Eppk1 – Epiplakin 1, Rattus norvegicus

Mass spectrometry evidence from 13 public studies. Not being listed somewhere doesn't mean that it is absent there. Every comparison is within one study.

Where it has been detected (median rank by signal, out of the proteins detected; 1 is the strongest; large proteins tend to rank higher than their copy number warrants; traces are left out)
bone marrow mesenchymal stromal cells | #610 of 7300 (1 study)
submandibular gland | #520 of 4700 (1 study)
liver | #770 of 2900 (4 studies, 64 to 1700)
cochlea | #1300 of 2000 (1 study)
lung | #2600 of 7600 (2 studies, 2100 to 3000)
heart | #2200 of 4600 (3 studies, 410 to 2500)
neurointermediate lobe of pituitary | #2900 of 7000 (1 study)

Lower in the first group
Tbx18 transduction vs GFP transduction [neonatal rat ventricular myocytes in culture]: 1.5× (n=5)

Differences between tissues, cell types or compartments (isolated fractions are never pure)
brain vs liver [Rattus norvegicus]: quantified only in liver (n=3)
kidney vs liver [Rattus norvegicus]: quantified only in liver (n=3)